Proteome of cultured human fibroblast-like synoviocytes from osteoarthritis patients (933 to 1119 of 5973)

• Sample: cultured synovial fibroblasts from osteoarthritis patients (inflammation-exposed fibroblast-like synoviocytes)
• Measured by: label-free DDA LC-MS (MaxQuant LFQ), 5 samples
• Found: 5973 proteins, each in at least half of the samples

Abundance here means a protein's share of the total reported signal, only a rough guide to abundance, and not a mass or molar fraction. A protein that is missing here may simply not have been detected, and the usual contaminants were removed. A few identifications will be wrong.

gene name	accession	protein	abundance (%)
ARSB	P15848	Arylsulfatase B	0.018
ABCE1	P61221	ATP-binding cassette sub-family E member 1	0.018
PRKACA	P17612	cAMP-dependent protein kinase catalytic subunit alpha	0.018
COPS2	P61201	COP9 signalosome complex subunit 2	0.018
UBE2I	P63279	SUMO-conjugating enzyme UBC9	0.018
RDX	P35241	Radixin	0.017
PHPT1	Q9NRX4	14 kDa phosphohistidine phosphatase	0.017
ALDOC	P09972	Fructose-bisphosphate aldolase C	0.017
ITGA5	P08648	Integrin alpha-5	0.017
SF3B2	Q13435	Splicing factor 3B subunit 2	0.017
SNX6	Q9UNH7	Sorting nexin-6	0.017
DYNC1LI2	O43237	Cytoplasmic dynein 1 light intermediate chain 2	0.017
MESD	Q14696	LRP chaperone MESD	0.017
RAB5C	P51148	Ras-related protein Rab-5C	0.017
UBA2	Q9UBT2	SUMO-activating enzyme subunit 2	0.017
NT5C2	P49902	Cytosolic purine 5'-nucleotidase	0.017
ALDH1B1	P30837	Aldehyde dehydrogenase X, mitochondrial	0.017
CKAP5	Q14008	Cytoskeleton-associated protein 5	0.017
SCFD1	Q8WVM8	Sec1 family domain-containing protein 1	0.017
G3BP1	Q13283	Ras GTPase-activating protein-binding protein 1	0.017
GPX8	Q8TED1	Probable glutathione peroxidase 8	0.017
NAPA	P54920	Alpha-soluble NSF attachment protein	0.017
CNPY2	Q9Y2B0	Protein canopy homolog 2	0.017
GFPT1	Q06210	Glutamine--fructose-6-phosphate aminotransferase [isomerizing] 1	0.017
VDAC3	Q9Y277	Non-selective voltage-gated ion channel VDAC3	0.017
GM2A	P17900	Ganglioside GM2 activator	0.017
CSRP1	P21291	Cysteine and glycine-rich protein 1	0.017
LIMS1	P48059	LIM and senescent cell antigen-like-containing domain protein 1	0.017
TOR1AIP1	Q5JTV8	Torsin-1A-interacting protein 1	0.017
ATP5F1D	P30049	ATP synthase F(1) complex subunit delta, mitochondrial	0.017
MME	P08473	Neprilysin	0.017
NUDT5	Q9UKK9	ADP-sugar pyrophosphatase	0.017
VKORC1	Q9BQB6	Vitamin K epoxide reductase complex subunit 1	0.017
RPS27L	Q71UM5	Ribosomal protein eS27-like	0.017
ACOT2	P49753	Acyl-coenzyme A thioesterase 2, mitochondrial	0.017
TJP1	Q07157	Tight junction protein 1	0.017
SPARC	P09486	SPARC	0.017
ENDOD1	O94919	Endonuclease domain-containing 1 protein	0.017
PSMA3	P25788	Proteasome subunit alpha type-3	0.017
HMGB2	P26583	High mobility group protein B2	0.017
EIF4B	P23588	Eukaryotic translation initiation factor 4B	0.017
RAB6A	P20340	Ras-related protein Rab-6A	0.017
GSTK1	Q9Y2Q3	Glutathione S-transferase kappa 1	0.017
ALAD	P13716	Delta-aminolevulinic acid dehydratase	0.017
NOP58	Q9Y2X3	Nucleolar protein 58	0.017
MTAP	Q13126	S-methyl-5'-thioadenosine phosphorylase	0.017
CAPZA2	P47755	F-actin-capping protein subunit alpha-2	0.017
CTSZ	Q9UBR2	Cathepsin Z	0.017
TMEM109	Q9BVC6	Voltage-gated monoatomic cation channel TMEM109	0.016
NAXE	Q8NCW5	NAD(P)H-hydrate epimerase	0.016
BAG2	O95816	BAG family molecular chaperone regulator 2	0.016
REXO2	Q9Y3B8	Oligoribonuclease, mitochondrial	0.016
MXRA7	P84157	Matrix-remodeling-associated protein 7	0.016
MGST1	P10620	Microsomal glutathione S-transferase 1	0.016
AHCYL1	O43865	S-adenosylhomocysteine hydrolase-like protein 1	0.016
OSTF1	Q92882	Osteoclast-stimulating factor 1	0.016
XPOT	O43592	Exportin-T	0.016
NMT1	P30419	Glycylpeptide N-tetradecanoyltransferase 1	0.016
CES1	P23141	Liver carboxylesterase 1	0.016
BCAT1	P54687	Branched-chain-amino-acid aminotransferase, cytosolic	0.016
NAP1L1	P55209	Nucleosome assembly protein 1-like 1	0.016
CZIB	Q9NWV4	CXXC motif containing zinc binding protein	0.016
MANF	P55145	Mesencephalic astrocyte-derived neurotrophic factor	0.016
LEMD2	Q8NC56	LEM domain-containing protein 2	0.016
TBCA	O75347	Tubulin-specific chaperone A	0.016
PPFIBP1	Q86W92	Liprin-beta-1	0.016
HARS1	P12081	Histidine--tRNA ligase, cytoplasmic	0.016
VASN	Q6EMK4	Vasorin	0.016
PSMB3	P49720	Proteasome subunit beta type-3	0.016
RPL32	P62910	Large ribosomal subunit protein eL32	0.016
RPL29	P47914	Large ribosomal subunit protein eL29	0.016
SKP1	P63208	S-phase kinase-associated protein 1	0.016
UBE2D3/UBE2D2	P61077	Ubiquitin-conjugating enzyme E2 D3	0.016
UCHL3	P15374	Ubiquitin carboxyl-terminal hydrolase isozyme L3	0.016
CPQ	Q9Y646	Carboxypeptidase Q	0.016
RAB23	Q9ULC3	Ras-related protein Rab-23	0.016
MAP1S	Q66K74	Microtubule-associated protein 1S	0.016
PFDN5	Q99471	Prefoldin subunit 5	0.016
LAMB2	P55268	Laminin subunit beta-2	0.015
PSMD12	O00232	26S proteasome non-ATPase regulatory subunit 12	0.015
PPP1R7	Q15435	Protein phosphatase 1 regulatory subunit 7	0.015
PPP2CB	P62714	Serine/threonine-protein phosphatase 2A catalytic subunit beta isoform	0.015
STAT2	P52630	Signal transducer and activator of transcription 2	0.015
H3-7	Q5TEC6	Histone H3-7	0.015
RPL28	P46779	Large ribosomal subunit protein eL28	0.015
PRRC2C	Q9Y520	Protein PRRC2C	0.015
PTGR1	Q14914	Prostaglandin reductase 1	0.015
GLRX3	O76003	Glutaredoxin-3	0.015
GALNS	P34059	N-acetylgalactosamine-6-sulfatase	0.015
EPS15	P42566	Epidermal growth factor receptor substrate 15	0.015
IGF2BP2	Q9Y6M1	Insulin-like growth factor 2 mRNA-binding protein 2	0.015
PDCD6	O75340	Programmed cell death protein 6	0.015
CSDE1	O75534	Cold shock domain-containing protein E1	0.015
GMPS	P49915	GMP synthase [glutamine-hydrolyzing]	0.015
PSMB4	P28070	Proteasome subunit beta type-4	0.015
EIF3M	Q7L2H7	Eukaryotic translation initiation factor 3 subunit M	0.015
DHX15	O43143	ATP-dependent RNA helicase DHX15	0.015
PXN	P49023	Paxillin	0.015
NAGA	P17050	Alpha-N-acetylgalactosaminidase	0.015
FUBP1	Q96AE4	Far upstream element-binding protein 1	0.015
PLD3	Q8IV08	5'-3' exonuclease PLD3	0.015
COPS4	Q9BT78	COP9 signalosome complex subunit 4	0.015
TMX1	Q9H3N1	Thioredoxin-related transmembrane protein 1	0.015
ME1	P48163	NADP-dependent malic enzyme	0.015
PPP3CA	Q08209	Protein phosphatase 3 catalytic subunit alpha	0.015
FBN1	P35555	Fibrillin-1	0.015
GET3	O43681	ATPase GET3	0.015
NPLOC4	Q8TAT6	Nuclear protein localization protein 4 homolog	0.015
LANCL1	O43813	Glutathione S-transferase LANCL1	0.015
FAM3C	Q92520	Protein FAM3C	0.015
LRPAP1	P30533	Alpha-2-macroglobulin receptor-associated protein	0.015
SYPL1	Q16563	Synaptophysin-like protein 1	0.015
IPO9	Q96P70	Importin-9	0.015
RAP1GDS1	P52306	Rap1 GTPase-GDP dissociation stimulator 1	0.015
NOMO2/NOMO3	Q5JPE7	BOS complex subunit NOMO2	0.015
TFRC	P02786	Transferrin receptor protein 1	0.015
COX6C	P09669	Cytochrome c oxidase subunit 6C	0.015
EFTUD2	Q15029	116 kDa U5 small nuclear ribonucleoprotein component	0.015
CYB5A	P00167	Cytochrome b5	0.015
RPL35A	P18077	Large ribosomal subunit protein eL33	0.014
TXNDC17	Q9BRA2	Thioredoxin domain-containing protein 17	0.014
SDHB	P21912	Succinate dehydrogenase [ubiquinone] iron-sulfur subunit, mitochondrial	0.014
GOLGB1	Q14789	Golgin subfamily B member 1	0.014
DGKA	P23743	Diacylglycerol kinase alpha	0.014
UBAP2L	Q14157	Ubiquitin-associated protein 2-like	0.014
TSN	Q15631	Translin	0.014
P3H3	Q8IVL6	Prolyl 3-hydroxylase 3	0.014
PRPS1	P60891	Ribose-phosphate pyrophosphokinase 1	0.014
CUL4B	Q13620	Cullin-4B	0.014
IDH3A	P50213	Isocitrate dehydrogenase [NAD] subunit alpha, mitochondrial	0.014
ABHD14B	Q96IU4	Putative protein-lysine deacylase ABHD14B	0.014
H2AZ2/H2AZ1	Q71UI9	Histone H2A.V	0.014
GSTM1	P09488	Glutathione S-transferase Mu 1	0.014
RECQL	P46063	ATP-dependent DNA helicase Q1	0.014
CPPED1	Q9BRF8	Serine/threonine-protein phosphatase CPPED1	0.014
SRRM2	Q9UQ35	Serine/arginine repetitive matrix protein 2	0.014
OXSR1	O95747	Serine/threonine-protein kinase OSR1	0.014
CORO1B	Q9BR76	Coronin-1B	0.014
EIF3I	Q13347	Eukaryotic translation initiation factor 3 subunit I	0.014
PTTG1IP	P53801	Pituitary tumor-transforming gene 1 protein-interacting protein	0.014
CRK	P46108	Adapter molecule crk	0.014
ELOC	Q15369	Elongin-C	0.014
SLC25A5	P05141	ADP/ATP translocase 2	0.014
GSS	P48637	Glutathione synthetase	0.014
MIA3	Q5JRA6	Transport and Golgi organization protein 1 homolog	0.014
ATAD3A	Q9NVI7	ATPase family AAA domain-containing protein 3A	0.014
SF3A1	Q15459	Splicing factor 3A subunit 1	0.014
GMPPA	Q96IJ6	Mannose-1-phosphate guanylyltransferase regulatory subunit alpha	0.014
SUMF2	Q8NBJ7	Inactive C-alpha-formylglycine-generating enzyme 2	0.014
BLVRA	P53004	Biliverdin reductase A	0.014
TBCD	Q9BTW9	Tubulin-specific chaperone D	0.014
UBQLN1	Q9UMX0	Ubiquilin-1	0.014
AP1B1	Q10567	AP-1 complex subunit beta-1	0.014
CRYZL1	O95825	Quinone oxidoreductase-like protein 1	0.014
ETFDH	Q16134	Electron transfer flavoprotein-ubiquinone oxidoreductase, mitochondrial	0.014
IAH1	Q2TAA2	Isoamyl acetate-hydrolyzing esterase 1 homolog	0.014
VPS26A	O75436	Vacuolar protein sorting-associated protein 26A	0.014
GBF1	Q92538	Golgi-specific brefeldin A-resistance guanine nucleotide exchange factor 1	0.014
IDUA	P35475	Alpha-L-iduronidase	0.014
GAS6	Q14393	Growth arrest-specific protein 6	0.014
OPA1	O60313	Dynamin-like GTPase OPA1, mitochondrial	0.013
EPS15L1	Q9UBC2	Epidermal growth factor receptor substrate 15-like 1	0.013
SEC24C	P53992	Protein transport protein Sec24C	0.013
RHOG	P84095	Rho-related GTP-binding protein RhoG	0.013
SRPRB	Q9Y5M8	Signal recognition particle receptor subunit beta	0.013
RBMX	P38159	RNA-binding motif protein, X chromosome	0.013
PPA2	Q9H2U2	Inorganic pyrophosphatase 2, mitochondrial	0.013
ALCAM	Q13740	CD166 antigen	0.013
GJA1	P17302	Gap junction alpha-1 protein	0.013
TGFB1I1	O43294	Transforming growth factor beta-1-induced transcript 1 protein	0.013
FSTL1	Q12841	Follistatin-related protein 1	0.013
PNP	P00491	Purine nucleoside phosphorylase	0.013
SF1	Q15637	Splicing factor 1	0.013
RAB34	Q9BZG1	Ras-related protein Rab-34	0.013
PI4KA	P42356	Phosphatidylinositol 4-kinase alpha	0.013
PSMD4	P55036	26S proteasome non-ATPase regulatory subunit 4	0.013
PRAF2	O60831	PRA1 family protein 2	0.013
AGL	P35573	Glycogen debranching enzyme	0.013
S100A16	Q96FQ6	Protein S100-A16	0.013
NSFL1C	Q9UNZ2	NSFL1 cofactor p47	0.013
EIF6	P56537	Eukaryotic translation initiation factor 6	0.013
PSMD7	P51665	26S proteasome non-ATPase regulatory subunit 7	0.013
TES	Q9UGI8	Testin	0.013
PPP2R5D	Q14738	Serine/threonine-protein phosphatase 2A 56 kDa regulatory subunit delta isoform	0.013
COPZ2	Q9P299	Coatomer subunit zeta-2	0.013
NOP56	O00567	Nucleolar protein 56	0.013
ARL3	P36405	ADP-ribosylation factor-like protein 3	0.013